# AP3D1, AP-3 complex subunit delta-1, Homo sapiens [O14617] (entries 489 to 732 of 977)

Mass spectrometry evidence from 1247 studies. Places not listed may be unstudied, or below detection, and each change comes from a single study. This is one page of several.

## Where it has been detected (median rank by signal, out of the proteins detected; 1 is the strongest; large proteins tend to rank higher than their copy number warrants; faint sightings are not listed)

brainstem: #1500 of 4000 (1 study)
ileum: #1400 of 3500 (1 study)
glomeruli: #1500 of 4000 (2 studies, 940 to 2000)
iPSC-derived astrocytes: #1900 of 6800 (4 studies, 580 to 2900)
germinal vesicle oocytes: #1800 of 6000 (1 study)
ovarian carcinoma: #1500 of 4400 (1 study)
pancreatic duct-like organoids: #1700 of 5200 (2 studies, 1400 to 2000)
epidermis of skin equivalent: #1400 of 3700 (1 study)
pancreatic tumor epithelium: #1300 of 3200 (1 study)
MCF-7 cells: #1600 of 4700 (29 studies, middle half 1200 to 1900)
IMR-90 cells: #2000 of 7500 (1 study)
H9 embryonic stem cells: #1600 of 4600 (1 study)
pancreatic ductal adenocarcinoma xenograft (Homo sapiens with Mus musculus): #1200 of 2800 (1 study)
A431 cells: #2100 of 7900 (3 studies, 1700 to 3500)
circulating osteoprogenitor cells: #1300 of 2900 (1 study)
SK-MEL-2 cells: #1900 of 6600 (1 study)
Patu-T cells: #1200 of 2800 (1 study)
ventricular zone: #1200 of 2600 (1 study)
tumor: #1900 of 6200 (1 study)
OVCAR-3 cells: #2200 of 8700 (2 studies, 1800 to 2700)
internal thoracic artery endothelial cells: #1300 of 3000 (1 study)
intestinal organoid monolayers (Homo sapiens with microbial community): #1900 of 6300 (1 study)
gingival fibroblasts (Homo sapiens with Human alphaherpesvirus 1): #1700 of 5200 (1 study)
colon: #1600 of 4400 (6 studies, 940 to 2300)
skin: #1500 of 3700 (7 studies, 830 to 2200)
liver metastasis: #2000 of 7000 (1 study)
A549-ACE2 cells (Homo sapiens with Severe acute respiratory syndrome-related coronavirus): #1800 of 5700 (1 study)
C3A cells: #1400 of 3400 (1 study)
HCT-15 cells: #1800 of 5400 (1 study)
U2OS cells: #1700 of 5000 (19 studies, middle half 1200 to 1900)
myotubes: #1400 of 3500 (2 studies, 800 to 2100)
cardiac fibroblasts: #1400 of 3200 (2 studies, 870 to 1900)
HPDE cells: #1200 of 2500 (1 study)
LS174T cells: #1700 of 4700 (2 studies)
neuroepithelial stem cells: #1400 of 3200 (1 study)
SK-HEP-1 cells: #1500 of 3600 (1 study)
KMS-34 cells: #1700 of 4700 (1 study)
astrocytes (Homo sapiens with Human immunodeficiency virus 1 with Severe acute respiratory syndrome coronavirus 2): #1800 of 5600 (1 study)
exocrine pancreas: #1900 of 5800 (2 studies, 1400 to 2400)
iPSC-derived cardiomyocytes: #1700 of 4600 (8 studies, middle half 1300 to 2100)
breast tumor: #1700 of 4600 (5 studies, 1400 to 3000)
CD3+ T cells: #1400 of 3100 (1 study)
UT-7 cells: #1900 of 5900 (1 study)
KYSE-270 cells: #2300 of 8300 (1 study)
OV231 cells: #2100 of 7200 (1 study)
breast: #2000 of 6600 (2 studies, 1200 to 2900)
pluripotent stem cells: #1900 of 5600 (1 study)
22Rv1 cells: #1900 of 5600 (6 studies, 840 to 2700)
Huh-7 Lunet cells: #1300 of 2700 (1 study)
EBC-1 cells: #2100 of 7100 (1 study)
JSQ-3 cells: #1400 of 3300 (1 study)
patient-derived tumoroids: #2000 of 6600 (1 study)
pelvis: #1900 of 5400 (1 study)
nasal epithelium ALI culture: #1600 of 4300 (1 study)
RKO cells: #1900 of 5600 (8 studies, middle half 1600 to 2400)
monocyte-derived mature dendritic cells (Homo sapiens with Human alphaherpesvirus 2): #1600 of 3900 (1 study)
MEG-01 cells: #2200 of 7300 (2 studies, 1700 to 2600)
monocyte-derived dendritic cells: #1200 of 2100 (1 study)
thoracic aorta: #2100 of 6800 (1 study)
pelvis bone marrow: #1900 of 5500 (1 study)
MDA-MB-415 cells: #1600 of 4000 (1 study)
AC16 cells: #2000 of 6500 (2 studies, 1700 to 2400)
nasal epithelium ALI culture (Homo sapiens with Severe acute respiratory syndrome coronavirus 2): #1700 of 4300 (1 study)
OMM2.5 cells: #1500 of 3400 (1 study)
SK-N-SH cells (Homo sapiens with West Nile virus): #1400 of 3200 (1 study)
mature monocyte-derived dendritic cells: #1600 of 3800 (1 study)
OPM-2 cells: #2300 of 8100 (1 study)
LN-229 cells: #1100 of 2000 (2 studies, 650 to 1600)
SK-N-SH cells (Homo sapiens with Japanese encephalitis virus): #1500 of 3200 (1 study)
T cells: #1800 of 4800 (4 studies, 1500 to 1900)
colon mucosa: #1600 of 3700 (4 studies, 1100 to 1800)
SCC61 cells: #1500 of 3300 (1 study)
colorectal tumor: #1600 of 4000 (5 studies, 1400 to 2300)
double-positive cells: #2000 of 5800 (1 study)
brain microvascular endothelial cells: #1800 of 4900 (5 studies, 1500 to 2000)
neurons: #2000 of 5800 (1 study)
VL-17A cells: #2000 of 6100 (1 study)
stem cell-derived cardiomyocyte aggregates: #1600 of 4000 (1 study)
JHOC-5 cells: #2200 of 6900 (2 studies, 2100 to 2200)
blood: #1500 of 3400 (1 study)
substantia nigra: #1900 of 5000 (2 studies, 1700 to 2000)
metastatic pancreatic ductal adenocarcinoma tumor: #2200 of 7000 (1 study)
Flp-In T-REx 293 cells: #2400 of 8300 (1 study)
pancreatic β-like cell spheroids: #1300 of 2400 (1 study)
LGG275 astrocytoma cells: #1900 of 5300 (1 study)
MelJuSo cells: #1900 of 5000 (2 studies, 1700 to 2000)
Kasumi-1 cells: #1900 of 5000 (2 studies, 1400 to 2400)
leukemic stem/progenitor cells: #2400 of 7800 (1 study)
spleen: #1500 of 3200 (1 study)
anterior lens capsule: #2000 of 5500 (1 study)
RCC4 cells: #2100 of 6300 (1 study)
SUIT-2 cells: #1300 of 2500 (1 study)
SK-N-SH cells: #1500 of 3300 (1 study)
NLF cells: #1600 of 3600 (1 study)
SW48 cells: #1600 of 3400 (1 study)
diffuse intrinsic pontine glioma cells: #1500 of 3300 (1 study)
A375R cells: #2000 of 5600 (1 study)
mobilized peripheral blood CD34+ cells: #2500 of 8300 (1 study)
aortic smooth muscle cells: #2000 of 5300 (1 study)
NCI-H292 cells: #2100 of 6000 (1 study)
peripheral blood leukocytes: #1700 of 4100 (1 study)
C1R cells: #1300 of 2200 (1 study)
stem cell-derived islets: #1900 of 4700 (1 study)
N/TERT-1 keratinocytes: #2300 of 6900 (1 study)
HEK293A cells: #1800 of 4400 (1 study)
Huh7 xenograft tumor (Homo sapiens with Mus musculus): #1800 of 4400 (1 study)
SET-2 cells: #2100 of 5900 (1 study)
MOLT-4 cells: #2000 of 5600 (2 studies, 1700 to 2400)
SUIT-2.028 cells: #1100 of 1700 (1 study)
HFE145 cells: #1300 of 2400 (1 study)
coronary artery endothelial cells: #1500 of 3100 (3 studies, 1100 to 1600)
differentiated neurons: #1600 of 3200 (1 study)
OMM2.3 cells: #1600 of 3300 (1 study)
U251 cells: #2000 of 5400 (3 studies, 1000 to 2100)
jejunal enteroids: #2300 of 6700 (1 study)
SNU-387 cells: #2200 of 6300 (2 studies, 2000 to 2400)
kidney: #1700 of 3900 (5 studies, 960 to 2000)
colon cancer cells: #2200 of 6100 (1 study)
monocyte-derived macrophages: #1800 of 4300 (9 studies, middle half 990 to 1900)
neutrophils: #1600 of 3200 (3 studies, 1300 to 1700)
cultured adipocytes: #2100 of 6000 (1 study)
patient-derived glioblastoma cells: #1800 of 4100 (1 study)
regulatory T cells: #1600 of 3100 (1 study)
mature monocyte-derived dendritic cells (Homo sapiens with human herpesvirus 2): #1700 of 3800 (1 study)
HCA2 fibroblasts: #1200 of 2000 (1 study)
esophageal epithelium: #1400 of 2500 (1 study)
P12-ICHIKAWA cells: #1600 of 3300 (1 study)
AMO-1 cells: #1800 of 3900 (2 studies, 1600 to 1900)
pancreatic tumor stroma: #1200 of 1900 (1 study)
conventional CD4+ T cells: #1500 of 3000 (1 study)
NBL-S cells: #1800 of 3900 (1 study)
DAOY cells: #2200 of 5900 (2 studies, 1800 to 2500)
olfactory neuroepithelial cells: #1500 of 2900 (1 study)
tonsil: #2000 of 5000 (1 study)
CCRF-CEM cells: #1700 of 3600 (1 study)
olfactory mucosa: #1600 of 3300 (1 study)
OVSAHO cells: #2000 of 5000 (1 study)
143B cells: #1900 of 4500 (1 study)
SQ20B cells: #1600 of 3200 (1 study)
PEO1 cells: #2300 of 6300 (1 study)
honeycomb cyst airway: #1700 of 3500 (1 study)
neural stem cell spheroids: #1500 of 2600 (1 study)
oral squamous cell carcinoma: #1900 of 4600 (1 study)
trophectoderm-like cells: #2700 of 8600 (1 study)
Caki-1 cells: #1700 of 3400 (1 study)
jejunal enterocytes: #2300 of 6200 (1 study)
KCNR cells: #2700 of 8700 (1 study)
motor cortex: #1600 of 3000 (1 study)
epithelial cells: #1600 of 2900 (1 study)
Capan-2 cells: #1400 of 2400 (3 studies, 1100 to 1600)
LP-1 cells: #2600 of 8100 (1 study)
monocytes (Homo sapiens with Zika virus): #1600 of 2800 (1 study)
glomerulus: #1300 of 1900 (3 studies, 830 to 1900)
Hs 766T cells: #1400 of 2400 (2 studies, 1300 to 1600)
ACHN cells: #1700 of 3400 (1 study)
HSB-2 cells: #1700 of 3300 (1 study)
ECRF24 cells: #1700 of 3300 (1 study)
SUP-T1 cells: #1700 of 3100 (1 study)
CaOV3 cells: #2100 of 5000 (1 study)
CD8+ T cell clones: #1600 of 2800 (1 study)
frontal lobe: #1600 of 3000 (1 study)
MAST109 cells: #2800 of 8700 (1 study)
HGEK-16 gingival keratinocytes (Homo sapiens with Aggregatibacter aphrophilus with Aggregatibacter actinomycetemcomitans): #1700 of 3300 (1 study)
Mast97 cells: #2800 of 8700 (1 study)
PANC-1 and stellate cell co-culture: #1400 of 2200 (1 study)
786-O cells: #1400 of 2200 (1 study)
LOUCY cells: #1800 of 3600 (1 study)
vertebra bone marrow: #2200 of 5400 (1 study)
transplanted colon organoids: #2100 of 4700 (1 study)
high-grade glioma: #2100 of 4600 (1 study)
urinary bladder: #2100 of 4600 (1 study)
LN-18 cells: #1500 of 2300 (1 study)
cortical neurons: #1400 of 2200 (1 study)
HGEK-16 gingival keratinocytes (Homo sapiens with Aggregatibacter actinomycetemcomitans): #1800 of 3300 (1 study)
BE(2)-C cells: #2300 of 5400 (2 studies)
hematopoietic stem cells: #1800 of 3500 (1 study)
MOLT-16 cells: #1800 of 3400 (1 study)
metastatic tumor: #1400 of 2100 (1 study)
KURAMOCHI cells: #2200 of 5100 (1 study)
prostate cancer cells: #2900 of 8400 (2 studies, 2500 to 3300)
hepatocytes: #2000 of 4100 (7 studies, 1800 to 3100)
colorectal adenoma: #2500 of 6300 (2 studies, 2200 to 2800)
right atrium: #2300 of 5200 (2 studies, 1400 to 3200)
bile duct: #2200 of 4600 (1 study)
MKN45 cells: #1600 of 2400 (1 study)
blastocyst: #2400 of 5800 (1 study)
liver: #2200 of 4900 (15 studies, middle half 1500 to 2600)
mammary xenograft tumor (Homo sapiens with Mus musculus): #2900 of 8100 (1 study)
ReN-derived astrocytes: #1500 of 2300 (1 study)
PEER cells: #1900 of 3400 (1 study)
HGEK-16 gingival keratinocytes (Homo sapiens with Aggregatibacter aphrophilus): #1900 of 3300 (1 study)
NIH:OVCAR-3 cells: #2300 of 4900 (1 study)
LUHMES cells: #2200 of 4700 (2 studies, 2000 to 2400)
H1975 cells: #1800 of 3000 (1 study)
HPB-ALL cells: #1800 of 3200 (1 study)
PL45 cells: #1600 of 2500 (1 study)
vertebra: #2500 of 5700 (1 study)
Caki-2 cells: #1900 of 3300 (1 study)
CD4+ T cells: #2900 of 7700 (2 studies, 2700 to 3200)
NUGC-4 cells: #1600 of 2300 (1 study)
HepaRG cells: #1600 of 2400 (1 study)
left ventricle: #2700 of 6200 (3 studies, 370 to 3100)
AML cells: #2600 of 5800 (4 studies, 490 to 3000)
A431/CCKBR cells: #2000 of 3500 (1 study)
HGEK-16 gingival keratinocytes: #1900 of 3100 (1 study)
kidney tubules: #2400 of 5000 (1 study)
tumor-associated macrophages: #2300 of 4700 (2 studies, 920 to 3700)
H460 cells: #2800 of 6500 (1 study)
thymus: #1900 of 3100 (1 study)
SK-N-BE(2)-C cells: #2400 of 4700 (1 study)
jejunal mucosa: #2800 of 6400 (1 study)
HEL cells: #2600 of 5500 (1 study)
SU-DIPGXIII cells: #1800 of 2600 (1 study)
HK-2 cells (Homo sapiens with Severe acute respiratory syndrome coronavirus 2): #2300 of 4300 (1 study)
EGI-1 cells: #2700 of 5800 (1 study)
occipital artery: #2300 of 4200 (1 study)
cardiac organoids: #2500 of 5200 (2 studies, 2000 to 3000)
skull: #2300 of 4200 (2 studies, 2100 to 2500)
HMEC-1 cells: #2000 of 3300 (1 study)
sonicate fluid: #1800 of 2700 (1 study)
iPSC-derived midbrain dopaminergic neurons: #2900 of 6800 (2 studies, 2500 to 3300)
CD8+ T cells: #1800 of 2600 (1 study)
ABC-1 cells: #2100 of 3300 (1 study)
skull bone marrow: #2400 of 4300 (1 study)
luminal progenitor cells: #2700 of 5800 (1 study)
pancreatic stellate cells: #2300 of 4200 (1 study)
ALL-SIL cells: #2100 of 3300 (1 study)
cardiac microtissue: #2100 of 3300 (1 study)
CuFi-5 cells: #2200 of 3700 (1 study)
CHLA-266 cells: #1900 of 2700 (1 study)
chronic lymphocytic leukemia cells: #2400 of 4000 (2 studies, 2300 to 2400)
teratoma: #2200 of 3400 (1 study)
left atrium: #2700 of 5300 (1 study)
hepatocyte spheroids: #2100 of 3200 (3 studies, 1900 to 2300)
temporal artery: #2500 of 4200 (1 study)
meninges: #2100 of 3100 (1 study)
iPSC-derived podocytes: #2300 of 3400 (1 study)
right atrial appendage: #2400 of 3900 (1 study)
femoral artery: #2400 of 3600 (1 study)
MUTZ-3 cells: #2600 of 4200 (1 study)
HCC1937 cells: #2600 of 4100 (1 study)
NCI-H1650 cells: #2300 of 3300 (1 study)
BeWo b30 cells: #2600 of 4000 (1 study)
HSMM-C3 cells: #2600 of 4100 (1 study)